atpE – ATP synthase subunit c, Enterococcus faecalis [Q831A0]

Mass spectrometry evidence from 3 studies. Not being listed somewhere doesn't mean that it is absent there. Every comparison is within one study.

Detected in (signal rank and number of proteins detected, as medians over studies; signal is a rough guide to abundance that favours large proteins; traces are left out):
cultured cells  no. 850 of 1700 (1 study)

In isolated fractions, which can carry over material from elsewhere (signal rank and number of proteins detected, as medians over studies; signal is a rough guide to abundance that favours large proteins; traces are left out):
cultured cells, soluble fraction  no. 200 of 1500 (1 study)

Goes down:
4 h vs 1 h after dilution into fresh BHI, in Enterococcus faecalis OG1RF cultures in BHI broth: 2.8× (n=3)